== Vitis vinifera VIT_05s0124g00390 – Pyruvate carboxyltransferase domain-containing protein [F6I3S5] ==

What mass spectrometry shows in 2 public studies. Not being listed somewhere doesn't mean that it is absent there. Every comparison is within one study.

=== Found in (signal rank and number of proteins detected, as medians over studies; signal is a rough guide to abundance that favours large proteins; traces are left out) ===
• young leaf (Vitis vinifera with Grapevine red blotch virus): #780 of 2400 (1 study)
• berry mesocarp: #620 of 1400 (1 study)
• young leaf: #820 of 2400 (1 study)
• leaf (Vitis vinifera with Grapevine red blotch virus): #930 of 3000 (1 study)
• leaf: #940 of 2900 (1 study)
• leaf petiole (Vitis vinifera with Grapevine red blotch virus): #2500 of 4000 (1 study)

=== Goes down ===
• berry mesocarp of Niagara Rosada grapevine | post-veraison vs pre-veraison | 2× (n=3)
• berry mesocarp of Niagara Rosada grapevine | post-veraison vs veraison | 1.5× (n=3)